Cell division protein ZapE (yhcM) in Escherichia coli [A0A0H2VCV6]

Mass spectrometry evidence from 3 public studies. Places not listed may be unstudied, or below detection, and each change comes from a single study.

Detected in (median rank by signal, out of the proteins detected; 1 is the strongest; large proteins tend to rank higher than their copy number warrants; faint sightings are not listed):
cultured cells — no. 1400 of 2400 (2 studies, 1200 to 1500)

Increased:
aerobic vs anaerobic growth, wild type — uropathogenic Escherichia coli CFT073 cells grown in MOPS glucose minimal medium — 1.6× (n=3)
aerobic vs anaerobic growth, wild type — Escherichia coli K-12 MG1655 cells grown in MOPS glucose minimal medium — 1.6× (n=3)
K4M* strain vs K4e parental strain, during mevalonate production — engineered formatotrophic Escherichia coli K4 strains carrying the mevalonate pathway plasmid — 2.5× (n=4)
evolved K4Me2 vs K4e parental strain, during mevalonate production — engineered formatotrophic Escherichia coli K4 strains carrying the mevalonate pathway plasmid — 4× (n=4)